== Large ribosomal subunit protein eL38 (rpl-38), Caenorhabditis elegans ==

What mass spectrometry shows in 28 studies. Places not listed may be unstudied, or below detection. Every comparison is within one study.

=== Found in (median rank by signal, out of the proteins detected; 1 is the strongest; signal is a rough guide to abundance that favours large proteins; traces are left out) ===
• adult worm: rank 81 of 2100 (1 study)
• whole body: rank 180 of 5100 (8 studies, middle half 80 to 340)
• L4 larva: rank 240 of 3800 (2 studies, 150 to 340)
• whole organism: rank 290 of 4100 (6 studies, 75 to 1200)
• embryo: rank 200 of 1900 (1 study)
• larva: rank 340 of 3300 (1 study)
• whole animal: rank 810 of 4300 (3 studies, 510 to 1100)
• dauer larva: rank 690 of 3100 (1 study)
• whole worm: rank 490 of 1400 (1 study)
• gravid adult: rank 770 of 3400 (1 study)
• young adult: rank 1200 of 3000 (2 studies, 270 to 2100)

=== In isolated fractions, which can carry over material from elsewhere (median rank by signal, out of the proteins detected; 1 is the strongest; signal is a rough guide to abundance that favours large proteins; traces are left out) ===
• L4 larva, mitochondria: rank 84 of 5900 (1 study)
• whole animal, polysomes: rank 220 of 2900 (1 study)
• whole-animal lysate, soluble fraction: rank 800 of 4000 (1 study)
• whole-animal lysate, insoluble fraction: rank 660 of 2700 (1 study)

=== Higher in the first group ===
• added Hsp16.2 vs no added chaperone — insoluble fraction of lysate from non-synchronized hsp-17 deletion Caenorhabditis elegans heated at 37 °C — 2.7-fold (n=4)

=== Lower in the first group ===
• adult day 10 vs adult day 1 — single whole adult Caenorhabditis elegans worms — 5.1-fold (n=10)
• adult day 5 vs adult day 1 — single whole adult Caenorhabditis elegans worms — 4-fold (n=11)
• added Hsp17 vs no added chaperone — soluble fraction of lysate from non-synchronized hsp-17 deletion Caenorhabditis elegans heated at 37 °C — 1.7-fold (n=4)
• day 5 vs day 1 of adulthood, wild type — whole adult C. elegans worms — 1.6-fold (n=4)
• day 15 vs day 1 of adulthood, wild type — whole adult C. elegans worms — 4.8-fold (n=4)
• D76N β2-microglobulin expression vs control strain — whole day-5 adult Caenorhabditis elegans (smg-1 background strain PD8120) grown at 25°C — 2.4-fold (n=3)

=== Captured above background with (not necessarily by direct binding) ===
• anti-Lys48-linked polyubiquitin IP vs anti-FLAG control IP — immunoprecipitates from wild-type Caenorhabditis elegans at day 5 of adulthood — quantified only in K48 polyUb IP (n=3)
• TurboID::PRG-1 pull-down vs TurboID::PIE-1 3'UTR control — TurboID proximity-labelling pull-downs from adult Caenorhabditis elegans — 2.4-fold (n=3)